Title: LOC110255331 – Uncharacterized protein, Sus scrofa [A0A286ZVQ0]

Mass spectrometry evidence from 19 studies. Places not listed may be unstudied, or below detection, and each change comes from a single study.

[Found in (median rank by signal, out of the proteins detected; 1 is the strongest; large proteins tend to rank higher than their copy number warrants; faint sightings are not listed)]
cerebral cortex: rank 200 of 4600 (1 study)
heart: rank 170 of 2400 (1 study)
liver: rank 220 of 1900 (1 study)
heart left ventricle: rank 190 of 1300 (1 study)
vocal fold: rank 230 of 1600 (1 study)
pituitary gland: rank 470 of 6400 (1 study)
pancreas: rank 470 of 6000 (1 study)
heart: rank 260 of 1400 (1 study)
granulosa cells: rank 420 of 3100 (1 study)
sperm: rank 300 of 1300 (1 study)
caudate nucleus: rank 660 of 5100 (1 study)
skeletal muscle: rank 400 of 1900 (2 studies, 390 to 410)
anterior pituitary cells: rank 870 of 6400 (1 study)
lung: rank 730 of 4200 (2 studies, 680 to 780)
lung lower lobe: rank 670 of 3200 (1 study)
lung upper lobe: rank 650 of 2900 (1 study)
lung: rank 380 of 920 (1 study)
small intestine submucosa: rank 540 of 1300 (1 study)
airway leukocytes: rank 960 of 2400 (1 study)
jejunum: rank 750 of 1300 (1 study)
jejunum (Sus scrofa domesticus with Porcine epidemic diarrhea virus): rank 760 of 1300 (1 study)
fermented sausage (Sus scrofa with Lactococcus lactis): rank 1100 of 1900 (1 study)

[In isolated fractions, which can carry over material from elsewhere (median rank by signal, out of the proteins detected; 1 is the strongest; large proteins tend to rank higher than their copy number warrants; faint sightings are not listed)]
liver, cytosol: rank 110 of 1300 (1 study)
kidney, cytosol: rank 230 of 1600 (1 study)

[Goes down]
Duchenne muscular dystrophy model (DMD exon 52 deletion) vs wild type, in skeletal muscle (tibialis cranialis) of 3.5-month-old pigs: 1.8× (n=3)